# Chlorocebus sabaeus ACSL3 (Acyl-CoA synthetase long chain family member 3)

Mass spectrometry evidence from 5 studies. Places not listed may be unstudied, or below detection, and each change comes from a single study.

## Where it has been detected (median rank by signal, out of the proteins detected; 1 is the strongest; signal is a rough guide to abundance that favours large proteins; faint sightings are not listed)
COS-7 cells: rank 350 of 7900 (1 study)
Vero E6 cells (Chlorocebus sabaeus with Severe acute respiratory syndrome coronavirus 2): rank 520 of 4300 (4 studies, 270 to 1400)
Vero E6 cells: rank 920 of 5100 (2 studies, 270 to 1600)